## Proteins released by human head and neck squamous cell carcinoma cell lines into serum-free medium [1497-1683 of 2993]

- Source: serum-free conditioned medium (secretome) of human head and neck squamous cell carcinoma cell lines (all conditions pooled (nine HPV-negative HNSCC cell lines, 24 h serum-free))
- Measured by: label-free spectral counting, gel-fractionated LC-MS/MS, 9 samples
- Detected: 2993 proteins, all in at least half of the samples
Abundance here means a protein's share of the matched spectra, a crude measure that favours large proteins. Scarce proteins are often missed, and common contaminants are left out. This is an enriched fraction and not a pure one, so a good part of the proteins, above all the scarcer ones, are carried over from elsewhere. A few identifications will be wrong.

rank	gene	accession	description	abundance (ppm)	detected in	annotated in
1497	UBE2S	Q16763	Ubiquitin-conjugating enzyme E2 S	90	9/9	
1498	USP10	Q14694	Ubiquitin carboxyl-terminal hydrolase 10	90	9/9	cytoplasm and nucleus
1499	RPL7	P18124	Large ribosomal subunit protein uL30	90	9/9	cytoplasm
1500	SRM	P19623	Spermidine synthase	90	9/9	
1501	SERPINB8/SERPINI2	P50452	Serpin B8	90	8/9	cytoplasm
1502	CHST14	Q8NCH0	Carbohydrate sulfotransferase 14	90	9/9	Golgi
1503	PURB/PURG	Q96QR8	Transcriptional regulator protein Pur-beta	90	9/9	nucleus
1504	AP3B1/AP3B2	O00203	AP-3 complex subunit beta-1	90	9/9	cytoplasmic vesicle and clathrin-coated vesicle membrane
1505	PTPN23	Q9H3S7	Tyrosine-protein phosphatase non-receptor type 23	90	9/9	nucleus and cytoplasm
1506	VAPB	O95292	Vesicle-associated membrane protein-associated protein B/C	90	9/9	endoplasmic reticulum
1507	IFT25	Q9Y547	Intraflagellar transport protein 25 homolog	89	9/9	cell projection and cilium
1508	BCLAF1	Q9NYF8	Bcl-2-associated transcription factor 1	89	9/9	cytoplasm and nucleus
1509	CHMP4A	Q9BY43	Charged multivesicular body protein 4a	89	9/9	cytoplasmic vesicle membrane and late endosome membrane
1510	CDK1/CDK3	P06493	Cyclin-dependent kinase 1	89	9/9	nucleus and cytoplasm
1511	NENF	Q9UMX5	Neudesin	89	8/9	secreted and extracellular space
1512	MVD	P53602	Diphosphomevalonate decarboxylase	89	8/9	cytoplasm
1513	GTF2F2	P13984	General transcription factor IIF subunit 2	89	9/9	nucleus
1514	NRG1	Q02297	Pro-neuregulin-1, membrane-bound isoform	89	8/9	cell membrane and secreted
1515	SEC22B	O75396	Vesicle-trafficking protein SEC22b	89	9/9	endoplasmic reticulum and Golgi
1516	DNAJA2	O60884	DnaJ homolog subfamily A member 2	89	8/9	membrane
1517	ARHGAP1	Q07960	Rho GTPase-activating protein 1	89	9/9	cytoplasm
1518	AASDHPPT	Q9NRN7	L-aminoadipate-semialdehyde dehydrogenase-phosphopantetheinyl transferase	89	8/9	cytoplasm and cytosol
1519	HRAS	P01112	GTPase HRas	89	9/9	cell membrane and Golgi
1520	CARM1	Q86X55	Histone-arginine methyltransferase CARM1	88	9/9	nucleus and cytoplasm
1521	IPO11	Q9UI26	Importin-11	88	7/9	cytoplasm and nucleus
1522	UTRN	P46939	Utrophin	88	9/9	postsynaptic cell membrane and cytoplasm
1523	ASNS	P08243	Asparagine synthetase [glutamine-hydrolyzing]	88	9/9	
1524	SH3GL1/SH3GL2	Q99961	Endophilin-A2	88	8/9	cytoplasm and early endosome membrane
1525	CPNE3/CPNE5/CPNE2/…	O75131	Copine-3	88	9/9	nucleus and cytoplasm
1526	AIMP2	Q13155	Aminoacyl tRNA synthase complex-interacting multifunctional protein 2	88	9/9	cytoplasm and cytosol
1527	NT5C3A	Q9H0P0	Cytosolic 5'-nucleotidase 3A	87	9/9	cytoplasm and endoplasmic reticulum
1528	SEC13	P55735	Protein SEC13 homolog	87	9/9	cytoplasmic vesicle and copii-coated vesicle membrane
1529	GORASP2	Q9H8Y8	Golgi reassembly-stacking protein 2	87	9/9	Golgi and endoplasmic reticulum
1530	PPM1B	O75688	Protein phosphatase 1B	87	8/9	cytoplasm and cytosol
1531	POLR2A	P24928	DNA-directed RNA polymerase II subunit RPB1	87	8/9	nucleus and cytoplasm
1532	MRTO4	Q9UKD2	mRNA turnover protein 4 homolog	87	8/9	nucleus and nucleolus
1533	GINS4	Q9BRT9	DNA replication complex GINS protein SLD5	87	9/9	nucleus and chromosome
1534	SMYD5	Q6GMV2	Protein-lysine N-trimethyltransferase SMYD5	87	8/9	cytoplasm
1535	VEGFA	P15692	Vascular endothelial growth factor A, long form	87	9/9	cytoplasm and nucleus
1536	WDR82	Q6UXN9	WD repeat-containing protein 82	86	9/9	nucleus and chromosome
1537	EIF2AK2	P19525	Interferon-induced, double-stranded RNA-activated protein kinase	86	9/9	cytoplasm and nucleus
1538	CSRP2	Q16527	Cysteine and glycine-rich protein 2	86	9/9	nucleus
1539	FNTA	P49354	Protein farnesyltransferase/geranylgeranyltransferase type-1 subunit alpha	86	9/9	
1540	OAS3	Q9Y6K5	2'-5'-oligoadenylate synthase 3	86	9/9	cytoplasm and nucleus
1541	NXN	Q6DKJ4	Nucleoredoxin	86	9/9	cytoplasm and cytosol
1542	FAM50A/FAM50B	Q14320	Protein FAM50A	86	9/9	nucleus
1543	YLPM1	P49750	YLP motif-containing protein 1	86	9/9	nucleus
1544	NUDT9	Q9BW91	ADP-ribose pyrophosphatase, mitochondrial	85	9/9	mitochondrion
1545	ACSS2	Q9NR19	Acetyl-coenzyme A synthetase, cytoplasmic	85	7/9	cytoplasm and cytosol
1546	THYN1	Q9P016	Thymocyte nuclear protein 1	85	9/9	nucleus
1547	CUL4A	Q13619	Cullin-4A	85	9/9	
1548	PYM1	Q9BRP8	Partner of Y14 and mago	85	9/9	cytoplasm and nucleus
1549	CUL3	Q13618	Cullin-3	85	9/9	nucleus and Golgi
1550	LMAN2	Q12907	Vesicular integral-membrane protein VIP36	85	9/9	endoplasmic reticulum and Golgi
1551	RNF213	Q63HN8	E3 ubiquitin-protein ligase RNF213	85	8/9	cytoplasm and cytosol
1552	HECTD1	Q9ULT8	E3 ubiquitin-protein ligase HECTD1	85	9/9	
1553	PTPN1	P18031	Tyrosine-protein phosphatase non-receptor type 1	84	9/9	endoplasmic reticulum
1554	DIS3	Q9Y2L1	Exosome complex exonuclease RRP44	84	9/9	cytoplasm and nucleus
1555	FBN1	P35555	Fibrillin-1	84	8/9	secreted and extracellular space
1556	DCXR	Q7Z4W1	L-xylulose reductase	84	9/9	membrane
1557	GFPT1/GFPT2	Q06210	Glutamine--fructose-6-phosphate aminotransferase [isomerizing] 1	84	9/9	
1558	PRPF4	O43172	U4/U6 small nuclear ribonucleoprotein Prp4	84	9/9	nucleus
1559	PDLIM4	P50479	PDZ and LIM domain protein 4	84	7/9	cytoplasm and cytoskeleton
1560	ASL	P04424	Argininosuccinate lyase	84	9/9	
1561	MRPL12	P52815	Large ribosomal subunit protein bL12m	84	9/9	mitochondrion
1562	FUBP3	Q96I24	Far upstream element-binding protein 3	84	9/9	nucleus
1563	RAB21	Q9UL25	Ras-related protein Rab-21	84	9/9	endoplasmic reticulum and Golgi
1564	EPS15	P42566	Epidermal growth factor receptor substrate 15	83	9/9	cytoplasm and cell membrane
1565	SEMA3B	Q13214	Semaphorin-3B	83	8/9	secreted and endoplasmic reticulum
1566	LRG1	P02750	Leucine-rich alpha-2-glycoprotein	83	8/9	secreted
1567	RBBP9	O75884	Serine hydrolase RBBP9	83	9/9	
1568	SRRM2	Q9UQ35	Serine/arginine repetitive matrix protein 2	83	9/9	nucleus
1569	CHCHD2/CHCHD2P9	Q9Y6H1	Coiled-coil-helix-coiled-coil-helix domain-containing protein 2	83	9/9	nucleus and mitochondrion
1570	ATOX1	O00244	Copper transport protein ATOX1	83	9/9	
1571	SRSF2/SRSF8	Q01130	Serine/arginine-rich splicing factor 2	83	9/9	nucleus and nucleoplasm
1572	CCAR1	Q8IX12	Cell division cycle and apoptosis regulator protein 1	83	8/9	cytoplasm and perinuclear region
1573	MOB4	Q9Y3A3	MOB-like protein phocein	83	9/9	cytoplasm and perinuclear region
1574	EIF4A2	Q14240	Eukaryotic initiation factor 4A-II	83	9/9	
1575	SDHA	P31040	Succinate dehydrogenase [ubiquinone] flavoprotein subunit, mitochondrial	83	8/9	mitochondrion
1576	SEPHS1	P49903	Selenide, water dikinase 1	83	9/9	cell membrane and nucleus
1577	ANG	P03950	Angiogenin	83	7/9	secreted and nucleus
1578	TPMT	P51580	Thiopurine S-methyltransferase	82	7/9	cytoplasm
1579	LYPLA1	O75608	Acyl-protein thioesterase 1	82	9/9	cytoplasm and cell membrane
1580	RAB5C	P51148	Ras-related protein Rab-5C	82	9/9	cell membrane and early endosome membrane
1581	POLR1A	O95602	DNA-directed RNA polymerase I subunit RPA1	82	9/9	nucleus and nucleolus
1582	IDS	P22304	Iduronate 2-sulfatase	82	9/9	lysosome
1583	STX12	Q86Y82	Syntaxin-12	82	9/9	endosome membrane and Golgi
1584	CTNNBL1	Q8WYA6	Beta-catenin-like protein 1	81	9/9	nucleus and cytoplasm
1585	PDE6D	O43924	Retinal rod rhodopsin-sensitive cGMP 3',5'-cyclic phosphodiesterase subunit delta	81	9/9	cytoplasm and cytosol
1586	DDB2	Q92466	DNA damage-binding protein 2	81	8/9	nucleus and chromosome
1587	PSPC1	Q8WXF1	Paraspeckle component 1	81	9/9	nucleus and nucleolus
1588	DSG3	P32926	Desmoglein-3	81	8/9	cell membrane and cell junction
1589	CDH13	P55290	Cadherin-13	81	9/9	cell membrane and cytoplasm
1590	GCNT1	Q02742	Beta-1,3-galactosyl-O-glycosyl-glycoprotein beta-1,6-N-acetylglucosaminyltransferase	81	6/9	Golgi
1591	CCBE1	Q6UXH8	Collagen and calcium-binding EGF domain-containing protein 1	81	7/9	secreted
1592	TOP2A	P11388	DNA topoisomerase 2-alpha	81	8/9	cytoplasm and nucleus
1593	SLC39A10	Q9ULF5	Zinc transporter ZIP10	81	9/9	cell membrane and apical cell membrane
1594	RNASE4	P34096	Ribonuclease 4	81	8/9	secreted
1595	POLE3	Q9NRF9	DNA polymerase epsilon subunit 3	80	9/9	nucleus
1596	RPL4	P36578	Large ribosomal subunit protein uL4	80	8/9	cytoplasm
1597	MFGE8	Q08431	Lactadherin	80	9/9	membrane and secreted
1598	NUDT1	P36639	Oxidized purine nucleoside triphosphate hydrolase	80	9/9	cytoplasm and cytosol
1599	RPS9	P46781	Small ribosomal subunit protein uS4	80	9/9	cytoplasm and nucleus
1600	ANP32E	Q9BTT0	Acidic leucine-rich nuclear phosphoprotein 32 family member E	80	9/9	cytoplasm and nucleus
1601	AKR1B10	O60218	Aldo-keto reductase family 1 member B10	80	6/9	lysosome and secreted
1602	DNPH1	O43598	5-hydroxymethyl-dUMP N-hydrolase	80	9/9	cytoplasm and nucleus
1603	SEC14L2/SEC14L3	O76054	SEC14-like protein 2	79	8/9	cytoplasm and nucleus
1604	ARPC5L	Q9BPX5	Actin-related protein 2/3 complex subunit 5-like protein	79	9/9	cytoplasm and cytoskeleton
1605	STAU1	O95793	Double-stranded RNA-binding protein Staufen homolog 1	79	8/9	cytoplasm and rough endoplasmic reticulum
1606	RPL24	P83731	Large ribosomal subunit protein eL24	79	9/9	cytoplasm
1607	SLC7A5/SLC7A7/SLC7A6	Q01650	Large neutral amino acids transporter small subunit 1	79	9/9	apical cell membrane and cell membrane
1608	LSM6	P62312	U6 snRNA-associated Sm-like protein LSm6	79	9/9	cytoplasm and nucleus
1609	MSH2	P43246	DNA mismatch repair protein Msh2	79	9/9	nucleus and chromosome
1610	NBL1	P41271	Neuroblastoma suppressor of tumorigenicity 1	79	9/9	secreted
1611	GAPVD1	Q14C86	GTPase-activating protein and VPS9 domain-containing protein 1	79	7/9	membrane and endosome
1612	BSG	P35613	Basigin	78	9/9	melanosome and cell membrane
1613	SQSTM1	Q13501	Sequestosome-1	78	8/9	cytoplasmic vesicle and autophagosome
1614	RPL9	P32969	Large ribosomal subunit protein uL6	78	9/9	cytoplasm
1615	SEMA4D	Q92854	Semaphorin-4D	78	9/9	cell membrane
1616	ICAM5	Q9UMF0	Intercellular adhesion molecule 5	78	8/9	membrane
1617	ZC3HAV1	Q7Z2W4	Zinc finger CCCH-type antiviral protein 1	78	9/9	cytoplasm and nucleus
1618	RRAS2	P62070	Ras-related protein R-Ras2	77	9/9	cell membrane and Golgi
1619	RPS2	P15880	Small ribosomal subunit protein uS5	77	9/9	cytoplasm and nucleus
1620	RPL18A	Q02543	Large ribosomal subunit protein eL20	77	8/9	cytoplasm
1621	PAPSS1	O43252	Bifunctional 3'-phosphoadenosine 5'-phosphosulfate synthase 1	77	8/9	
1622	PSMB10	P40306	Proteasome subunit beta type-10	77	9/9	cytoplasm and nucleus
1623	STAG2	Q8N3U4	Cohesin subunit SA-2	77	8/9	nucleus and chromosome
1624	FKBP15	Q5T1M5	FK506-binding protein 15	77	9/9	cytoplasm and cell projection
1625	PPIC	P45877	Peptidyl-prolyl cis-trans isomerase C	77	9/9	cytoplasm
1626	H1-2	P16403	Histone H1.2	77	9/9	nucleus and chromosome
1627	DCPS	Q96C86	m7GpppX diphosphatase	77	9/9	cytoplasm and nucleus
1628	FLRT2	O43155	Leucine-rich repeat transmembrane protein FLRT2	77	7/9	cell membrane and endoplasmic reticulum
1629	MACROH2A1	O75367	Core histone macro-H2A.1	76	9/9	nucleus and chromosome
1630	MYO1B/MYO1A	O43795	Unconventional myosin-Ib	76	9/9	
1631	ALDH7A1	P49419	Alpha-aminoadipic semialdehyde dehydrogenase	76	8/9	cytoplasm and cytosol
1632	TRIP6	Q15654	Thyroid receptor-interacting protein 6	76	9/9	cytoplasm and cytoskeleton
1633	TPM2	P07951	Tropomyosin beta chain	76	9/9	cytoplasm and cytoskeleton
1634	CXCL8	P10145	Interleukin-8	76	8/9	secreted
1635	PDLIM7	Q9NR12	PDZ and LIM domain protein 7	76	9/9	cytoplasm and cytoskeleton
1636	EHD4	Q9H223	EH domain-containing protein 4	76	9/9	early endosome membrane and recycling endosome membrane
1637	ARFIP1	P53367	Arfaptin-1	76	8/9	Golgi
1638	B4GALT4	O60513	Beta-1,4-galactosyltransferase 4	76	9/9	Golgi and secreted
1639	LPP	Q93052	Lipoma-preferred partner	76	9/9	nucleus and cytoplasm
1640	PALLD	Q8WX93	Palladin	76	8/9	cytoplasm and cytoskeleton
1641	AK3	Q9UIJ7	GTP:AMP phosphotransferase AK3, mitochondrial	76	7/9	mitochondrion
1642	ERVMER34-1	Q9H9K5	Endogenous retroviral envelope protein HEMO	76	9/9	cell membrane and secreted
1643	DPP7	Q9UHL4	Dipeptidyl peptidase 2	76	8/9	lysosome and cytoplasmic vesicle
1644	NECTIN2	Q92692	Nectin-2	75	9/9	cell membrane
1645	RAD23A	P54725	UV excision repair protein RAD23 homolog A	75	9/9	nucleus
1646	GMPPB	Q9Y5P6	Mannose-1-phosphate guanylyltransferase catalytic subunit beta	75	8/9	cytoplasm
1647	LRPAP1	P30533	Alpha-2-macroglobulin receptor-associated protein	75	9/9	rough endoplasmic reticulum lumen and endoplasmic reticulum
1648	CHMP1A	Q9HD42	Charged multivesicular body protein 1a	75	9/9	cytoplasm and endosome membrane
1649	MOV10	Q9HCE1	Helicase MOV-10	75	9/9	cytoplasm and p-body
1650	ADAR	P55265	Double-stranded RNA-specific adenosine deaminase	75	9/9	cytoplasm and nucleus
1651	LYAR	Q9NX58	Cell growth-regulating nucleolar protein	74	9/9	nucleus and nucleolus
1652	SLC4A1AP	Q9BWU0	Kanadaptin	74	9/9	nucleus and cytoplasm
1653	AACS	Q86V21	Acetoacetyl-CoA synthetase	74	9/9	cytoplasm and cytosol
1654	HIP1R	O75146	Huntingtin-interacting protein 1-related protein	74	9/9	cytoplasm and perinuclear region
1655	PPP1R2/PPP1R2B	P41236	Protein phosphatase inhibitor 2	74	9/9	
1656	RTN4R	Q9BZR6	Reticulon-4 receptor	74	9/9	cell membrane and membrane raft
1657	NR2C2AP	Q86WQ0	Nuclear receptor 2C2-associated protein	74	9/9	nucleus
1658	TOMM34	Q15785	Mitochondrial import receptor subunit TOM34	74	8/9	cytoplasm and mitochondrion
1659	RPL31	P62899	Large ribosomal subunit protein eL31	74	9/9	cytoplasm
1660	PRKAR2A/PRKAR2B	P13861	cAMP-dependent protein kinase type II-alpha regulatory subunit	74	9/9	cytoplasm and cell membrane
1661	LIN7C	Q9NUP9	Protein lin-7 homolog C	73	9/9	cell membrane and basolateral cell membrane
1662	CASP3	P42574	Caspase-3	73	9/9	cytoplasm
1663	PCYT1A/PCYT1B	P49585	Choline-phosphate cytidylyltransferase A	73	9/9	cytoplasm and cytosol
1664	PAXX	Q9BUH6	Protein PAXX	73	9/9	nucleus and chromosome
1665	MGAT1	P26572	Alpha-1,3-mannosyl-glycoprotein 2-beta-N-acetylglucosaminyltransferase	73	9/9	Golgi and cytoplasm
1666	TNFRSF21	O75509	Tumor necrosis factor receptor superfamily member 21	73	9/9	cell membrane
1667	NIP7	Q9Y221	60S ribosome subunit biogenesis protein NIP7 homolog	73	9/9	nucleus and nucleolus
1668	ENSA	O43768	Alpha-endosulfine	73	9/9	cytoplasm
1669	ST14	Q9Y5Y6	Suppressor of tumorigenicity 14 protein	73	8/9	membrane
1670	BUD31	P41223	Protein BUD31 homolog	73	9/9	nucleus
1671	PLXNA1	Q9UIW2	Plexin-A1	73	9/9	cell membrane
1672	PPP2R2A/PPP2R2C/PPP2R2B	P63151	Serine/threonine-protein phosphatase 2A 55 kDa regulatory subunit B alpha isoform	73	9/9	
1673	AKR7A2/AKR7L/AKR7A3	O43488	Aflatoxin B1 aldehyde reductase member 2	72	9/9	mitochondrion and Golgi
1674	TRIP11	Q15643	Thyroid receptor-interacting protein 11	72	7/9	Golgi and cytoplasm
1675	SRPX2	O60687	Sushi repeat-containing protein SRPX2	72	7/9	secreted and cytoplasm
1676	ROBO1/ROBO2	Q9Y6N7	Roundabout homolog 1	72	7/9	cell membrane and cell projection
1677	MICALL1/MICALL2	Q8N3F8	MICAL-like protein 1	72	9/9	recycling endosome membrane and late endosome membrane
1678	CCDC6	Q16204	Coiled-coil domain-containing protein 6	72	9/9	cytoplasm and cytoskeleton
1679	CHD4/CHD3	Q14839	Chromodomain-helicase-DNA-binding protein 4	72	9/9	nucleus and cytoplasm
1680	SPR	P35270	Sepiapterin reductase	71	7/9	cytoplasm
1681	PSMG1	O95456	Proteasome assembly chaperone 1	71	8/9	cytoplasm and endoplasmic reticulum
1682	PXN	P49023	Paxillin	71	9/9	cytoplasm and cytoskeleton
1683	RPL19	P84098	Large ribosomal subunit protein eL19	71	7/9	cytoplasm